# PE 16:0_20:2

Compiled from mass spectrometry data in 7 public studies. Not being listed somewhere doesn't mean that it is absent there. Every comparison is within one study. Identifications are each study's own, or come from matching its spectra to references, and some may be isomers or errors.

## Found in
tongue (Homo sapiens)  1 study
MCF-7 cells (Homo sapiens)  1 study
T-47D cells (Homo sapiens)  1 study
A549 cells (Homo sapiens)  1 study
bone marrow-derived macrophages (Mus musculus)  1 study
liver (Mus musculus)  1 study
spleen (Myotis lucifugus)  1 study
spleen (Myotis lucifugus with Pseudogymnoascus destructans)  1 study
white adipose tissue (Myotis lucifugus)  1 study

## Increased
bone marrow-derived macrophages from male C57BL/6J mice | acetylated LDL preload vs untreated | 3.8-fold (n=4)
bone marrow-derived macrophages from male C57BL/6J mice | TLR2 ligand (48 h) vs untreated | 2.8-fold (n=4)
bone marrow-derived macrophages from male C57BL/6J mice | TLR7 ligand (48 h) vs untreated | 3-fold (n=4)
bone marrow-derived macrophages from male C57BL/6J mice | TLR9 ligand (48 h) vs untreated | 3.4-fold (n=4); this study has 3 more such comparisons
bone marrow-derived macrophages differentiated in culture from C57BL/6J mice | TLR7 ligand (24 h) vs untreated | 1.6-fold (n=4)
bone marrow-derived macrophages differentiated in culture from C57BL/6J mice | TLR2 ligand (48 h) vs untreated | 2.2-fold (n=4)
bone marrow-derived macrophages differentiated in culture from C57BL/6J mice | TLR4 ligand (48 h) vs untreated | 1.5-fold (n=4)
bone marrow-derived macrophages differentiated in culture from C57BL/6J mice | TLR7 ligand (48 h) vs untreated | 2.8-fold (n=4)
bone marrow-derived macrophages differentiated in culture from C57BL/6J mice | TLR9 ligand (48 h) vs untreated | 2-fold (n=4)
bone marrow-derived macrophages from C57BL/6J mice | TLR2 ligand (48 h) vs untreated, wild type | 1.8-fold (n=4)
bone marrow-derived macrophages from C57BL/6J mice | TLR2 ligand (48 h) vs untreated, TRIF knockout | 1.7-fold (n=4)
bone marrow-derived macrophages from C57BL/6J mice | TLR3 ligand (48 h) vs untreated, TRIF knockout | 2.1-fold (n=4)
bone marrow-derived macrophages from C57BL/6J mice | TLR4 ligand (48 h) vs untreated, TRIF knockout | 1.7-fold (n=3)
bone marrow-derived macrophages from C57BL/6J mice | TLR2 ligand (48 h) vs untreated | 1.8-fold (n=4)
bone marrow-derived macrophages from C57BL/6J mice | TLR4 ligand (48 h) vs untreated | 1.8-fold (n=4)
bone marrow-derived macrophages from C57BL/6J mice | TLR7 ligand (48 h) vs untreated | 1.6-fold (n=4)
bone marrow-derived macrophages from C57BL/6J mice | TLR9 ligand (48 h) vs untreated | 1.7-fold (n=4)
bone marrow-derived macrophages from C57BL/6J mice | TLR4 ligand (48 h) vs untreated, in MyD88 knockout | 1.6-fold (n=4)
bone marrow-derived macrophages from C57BL/6J mice, wild-type | TLR4 ligand plus interferon-gamma vs untreated | 2-fold (n=4)
bone marrow-derived macrophages from C57BL/6J mice, IFNAR knockout | interferon-gamma vs untreated, in IFNAR knockout cells | 1.5-fold (n=4)
bone marrow-derived macrophages from C57BL/6J mice, IFNAR knockout | TLR4 ligand vs untreated, in IFNAR knockout cells | 2-fold (n=4)
bone marrow-derived macrophages from C57BL/6J mice, IFNAR knockout | TLR4 ligand plus interferon-gamma vs untreated, in IFNAR knockout cells | 1.7-fold (n=4)
human T-47D breast cancer cells | giredestrant plus palbociclib (7 days) vs DMSO | 1.6-fold (n=4)

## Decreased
bone marrow-derived macrophages from male C57BL/6J mice | TLR4 ligand (48 h) vs no ligand, both preloaded with acetylated LDL | 1.7-fold (n=4)
bone marrow-derived macrophages differentiated in culture from C57BL/6J mice | TLR3 ligand (48 h) vs untreated | 1.8-fold (n=4)
bone marrow-derived macrophages from C57BL/6J mice | TLR3 ligand (48 h) vs untreated, wild type | 1.5-fold (n=3)